Title: ruvA (Holliday junction branch migration complex subunit RuvA), Escherichia coli

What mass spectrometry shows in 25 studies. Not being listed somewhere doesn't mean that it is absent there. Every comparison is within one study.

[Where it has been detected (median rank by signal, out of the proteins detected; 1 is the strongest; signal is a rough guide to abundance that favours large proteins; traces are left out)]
* cultured cells (Escherichia coli with Escherichia phage hildybeyeler) — #960 of 2400 (1 study)
* cultured cells — #1100 of 2100 (18 studies, middle half 920 to 1300)
* biofilm — #1300 of 2400 (1 study)
* cultured cells (Escherichia coli with Escherichia virus T7) — #1800 of 2700 (1 study)

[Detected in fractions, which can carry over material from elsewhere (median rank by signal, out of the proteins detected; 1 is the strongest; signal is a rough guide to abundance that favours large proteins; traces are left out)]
* cultured cells, soluble high molecular weight fraction — #490 of 1800 (1 study)
* cultured cells, insoluble fraction — #610 of 2100 (1 study)

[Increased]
* periplasmic hGH production (DsbA signal peptide) vs empty vector [Escherichia coli W3110 Δrha cells carrying a rhamnose-inducible expression vector, grown in LB]: quantified only in DsbA-hGH (n=3)
* corramycin (0.125x MIC) vs DMSO [Escherichia coli ATCC 25922 cells grown in LB to early stationary phase]: 3.1× (n=4)
* evolved K4Me1 vs K4e parental strain, during mevalonate production [engineered formatotrophic Escherichia coli K4 strains carrying the mevalonate pathway plasmid]: 2.1× (n=4)

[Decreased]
* 5x rnpA49 amplification vs rnpA49 parent, both at 40 C [Escherichia coli K-12 MG1655 cultures]: 2.2× (n=2)
* recA deletion vs wild type, both treated with ciprofloxacin [Escherichia coli clinical isolate FI10 cultures in LB medium]: 4× (n=6)
* recA deletion vs wild type, both treated with ciprofloxacin [Escherichia coli clinical isolate FI14 cultures in LB medium]: 3.9× (n=6)